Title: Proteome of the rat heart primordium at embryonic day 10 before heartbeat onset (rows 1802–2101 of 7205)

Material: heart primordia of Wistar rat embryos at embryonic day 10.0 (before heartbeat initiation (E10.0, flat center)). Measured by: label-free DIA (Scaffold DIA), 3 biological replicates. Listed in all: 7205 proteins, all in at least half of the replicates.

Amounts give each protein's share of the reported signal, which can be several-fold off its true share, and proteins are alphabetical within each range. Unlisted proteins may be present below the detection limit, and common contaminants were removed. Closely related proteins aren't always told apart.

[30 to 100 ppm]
Aak1 [P0C1X8]; Abcf3 [Q66H39]; Acadm [P08503]; Acads [P15651]; Acat1 [P17764]; Acbd3 [Q7TNY6]; Acp6 [Q4FZU0]; Acyp1 [D4A6X4]; Adh5 [P12711]; Adprhl2 [B0K017]; Ak1 [P39069]; Amt [M0R9I6]; Ank3 [O70511]; Anxa6 [P48037]; Aoc1 [P36633]; Ap2s1 [P62744]; Arglu1 [Q5BJT0]; Arhgap17 [Q99N37]; Arhgap35 [P81128]; Arhgef7 [O55043]; Arid2 [D3ZJU0]; Arpc1b [O88656]; Asl [P20673]; Atp6v0a1 [P25286]; Atp6v1e1 [Q6PCU2]; Atp6v1h [A0A0G2K9J2]; Bcap31 [Q6AY58]; Blvra [P46844].
Bptf [A0A0G2K7N8]; Cadm1 [Q6AYP5]; Capg [Q6AYC4]; Capza2 [Q3T1K5]; Carhsp1 [Q9WU49]; Cast [P27321]; Cbr1 [P47727]; Ccdc22 [P86182]; Ccdc43 [Q5BK07]; Ccdc93 [Q5BJT7]; Cdc23 [F1LRQ6]; Cdh1 [Q9R0T4]; Cdk18 [O35832]; Cfhr1 [Q5I0M3]; Cfl2 [M0RC65]; Chaf1a [M0R3S3]; Champ1 [B5DEG7]; Chek1 [Q91ZN7]; Ciapin1 [Q5XID1]; Cisd1 [B0K020]; Cisd2 [D4AAE9]; Ckap2 [D3ZPD0]; Cks1b [B2RZ99]; Clic6 [Q811Q2]; Cnbp [P62634]; Cnot10 [Q5XIA4]; Cnot3 [D3ZUV9]; Col4a2 [F1M6Q3].
Coro1a [Q91ZN1]; Cox7a2l [D3ZYX8]; Cpox [Q3B7D0]; Crtapl1 [A0A096MK61]; Cstf3 [F1M4W7]; Cttnbp2nl [D4A8X8]; Cyb5r3 [P20070]; Cyc1 [D3ZFQ8]; Cyp51a1 [Q64654]; Czib [Q498R7]; Dbt [B2GV15]; Dcaf1 [A0A0G2KAM8]; Dcun1d5 [Q5PPL2]; Ddi2 [A0A096MJP9]; Ddx54 [D3ZHY6]; Ddx56 [A0A0G2K0E0]; Decr1 [Q64591]; Dhps [Q6AY53]; Dhx16 [Q6MG13]; Dhx29 [D3ZHW0]; Dhx33 [D3ZSV6]; Dhx36 [D4A2Z8]; Dhx38 [D4A321]; Dido1 [D3ZWL9]; Dip2b [A0A0G2JY22]; Dld [Q6P6R2]; Dnaaf5 [G3V943]; Dnajb11 [Q6TUG0].
Dnajc10 [Q498R3]; Dnajc8 [Q642C0]; Dot1l [D3ZCP0]; Dpm1 [D4A8N1]; Dpp7 [Q9EPB1]; Drap1 [A0JPP1]; Dus3l [Q3KRC5]; Dync1li1 [Q9QXU8]; Echs1 [P14604]; Edc3 [F1M7Z1]; Eea1 [A0A0G2K051]; Eif1a [Q6VV72]; Eif2b2 [Q62818]; Emc2 [B0BNG0]; Eml2 [Q6P6T4]; Esf1 [Q76MT4]; Exosc8 [A0A0G2K5A0]; Fam192a [Q6AY90]; Fam98b [D4AE02]; Fanci [D3Z840]; Fancl [D3ZAU3]; Fbxl22 [D3ZS59]; Frg1 [D3ZZK8]; Fto [Q2A121]; Gabpa [D4ACQ9]; Galnt2 [A0A0G2JU25]; Gja1 [P08050]; Glo1 [Q6P7Q4].
Gnpda1 [M0RCH5]; Golga4 [Q5U4E6]; Golga5 [Q3ZU82]; Gpx8 [D3ZPW7]; Grwd1 [Q5XI13]; Gstm1 [P04905]; Gtf3c1 [Q63505]; Gtf3c3 [D4A7Q9]; Gtf3c4 [D3ZD80]; H1-6 [P06349]; Hars2 [F1M9C9]; Hbs1l [Q6AXM7]; Hdgfl2 [Q925G1]; Hmox2 [P23711]; Hspa13 [O35162]; Hspb1 [P42930]; Hspbp1 [Q6IMX7]; Idh1 [P41562]; Ighm [F1LPW0]; Impact [Q5GFD9]; Incenp [A0A0G2K0Q6]; Inppl1 [Q9WVR3]; Ints3 [D3ZUT9]; Ints4 [D3ZZQ6]; Ist1 [Q568Z6]; Iws1 [Q3SWT4]; Jup [Q6P0K8]; Kdm2a [D3ZTJ7].
Kdm3a [Q63679]; Kdm3b [M0RDF1]; Kif20a [B1WC01]; Kif23 [D4AAG4]; Kng1 [P08934]; Knop1 [D4AE78]; Kpna6 [F1LT58]; Ldb1 [A0A0G2JVQ2]; Llph [B0BN98]; LOC103689975 [D3ZIT7]; Lsg1 [Q5BJT6]; Lsm4 [D4A2C6]; Lsm8 [B2RZB6]; Lsr [Q9WU74]; Luc7l [G3V9R0]; Lztfl1 [Q562C6]; M6pr [Q6AY20]; Mak16 [Q5EB56]; Man2a1 [P28494]; Man2b1 [Q6P762]; Map1s [P0C5W1]; Map2k4 [F1LP57]; Map3k4 [A0A0G2K3R1]; Mapk3 [P21708]; Mbd3 [F7EY92]; Mcts1 [Q4G009]; Mdk [Q9R1S9]; Morc2 [A0A0G2JWF7].
Morc3 [A0A096MIX0]; Mov10 [D3ZUC2]; Mpp6 [A0A0G2K4N7]; Mprip [Q9ERE6]; Mrps22 [Q0D2L2]; Mrps23 [D3ZIN7]; Mthfd2 [D4A1Y5]; Mtr [Q9Z2Q4]; Mycbp [D4A7F2]; Myh11 [Q63862]; Myo18a [D3ZFD0]; Myo5a [Q9QYF3]; Ndc1 [Q6AXN4]; Ndc80 [F7F189]; Ndufa12 [F1LXA0]; Ndufs8 [B0BNE6]; Ndufv2 [P19234]; Nip7 [Q9WV50]; Nkrfl [A0A0G2JTH1]; Nol10 [Q66H99]; Npm1 [P13084]; Ociad1 [Q5XIG4]; Ig gamma-2C chain C region (P20762); Papola [A0A0G2K0C9]; Pard3 [Q9Z340]; Pcbp4 [D3ZCS3]; Pcmt1 [P22062]; Pcyox1 [Q99ML5].
Pdxk [O35331]; Pdxp [Q8VD52]; Pelo [Q5XIP1]; Pepd [Q5I0D7]; Pfkm [P47858]; Pfn2 [Q9EPC6]; Phf6 [D3ZQV8]; Pik3c3 [O88763]; Pin1 [B0BNL2]; Pin4 [M0RCP9]; Pkn2 [O08874]; Pkp2 [F1M7L9]; Plekha5 [E9PTG5]; Pno1 [Q6VBQ8]; Pnp [P85973]; Pogz [A0A0G2JY58]; Polr1c [Q5RJK9]; Polr2g [P62489]; Polr3a [E9PTB6]; Polr3b [D3ZV30]; Pop1 [D4AE75]; Ppfia1 [A0A1B0GWS0]; Ppp1r8 [B1WC70]; Prl8a2 [Q63545]; Prp4k [Q5RKH1]; Prrc2b [D3ZZ51]; Prtg [Q2VWP9]; Psmg1 [D4AAH6].
Psmg2 [D3ZAQ4]; Pum2 [D3ZQL8]; Pum3 [Q562C7]; Pwp2 [D3ZV54]; Qrich1 [A0A0G2JX16]; Qser1 [D3ZMD6]; Rai14 [Q5U312]; Rbp1 [P02696]; Reep5 [B2RZ37]; RGD1597339 [D4AAM1]; Riok2 [Q5I0I1]; Rnf114 [Q6J2U6]; Rnf25 [D3ZQ26]; Rock1 [Q63644]; Rock2 [Q62868]; Rpap1 [Q3T1I9]; Rprd1b [B5DEK0]; Rprd2 [A0A0G2JTD1]; Rwdd4 [Q569B7]; Samhd1 [D3Z898]; Sap130 [D3ZLP9]; Sde2 [Q5BJN8]; Serping1 [Q6P734]; Setd3 [G3V6U9]; Sh3gl1 [O35964]; Slc12a2 [E9PTX9]; Slc25a1 [P32089]; Slc27a3 [D3ZJA9].
Slk [O08815]; Smpd4 [F1MAK9]; Snap23 [O70377]; Snx27 [Q8K4V4]; Spart [E9PT90]; Spcs3 [D3ZF12]; Stag2 [A0A0G2K4D9]; Stk4 [D4A648]; Strn [P70483]; Tarbp2 [Q3SWU0]; Tceal8 [Q6I7R5]; Tfip11 [Q5U2Y6]; Thoc6 [Q6AY87]; Thumpd3 [D3ZSV7]; Tm9sf3 [D3ZUD8]; Tmed7 [D3ZTX0]; Tmx1 [Q52KJ9]; Tnks1bp1 [D3ZF26]; Tnpo3 [D4AAM0]; Tor1aip1 [Q5PQX1]; Trip10 [P97531]; Trmt1 [A0A140UHW6]; Trmt10c [Q5U2R4]; Trnt1 [Q4VBH2]; Txlng [A0A0G2QC39]; Tyms [P45352]; Tyw1 [B5DF48]; Ube2r2 [B2RZ96].
Ubr7 [A0A0G2K9Q8]; Usp24 [F1LSM0]; Usp28 [D3ZJ96]; Usp4 [B2GUZ1]; Utp25 [Q5M9G7]; Vasp [A0A0G2K9C0]; Vat1 [Q3MIE4]; Vtn [Q7TQ11]; Wapl [D4ADT3]; Wdr11 [D3Z9L5]; Wdr4 [D4A0Q3]; Wdr48 [A0A0G2KAW5]; Wdr6 [Q5XFW6]; Wdr70 [Q5EB92]; Xrcc1 [Q9ESZ0]; Ythdf2 [E9PU11]; Zc3h4 [D3ZVW3]; Zfp326 [A0A0G2K9Y9]; Zfp512 [D3ZIF0]; Zwint [Q8VIL3].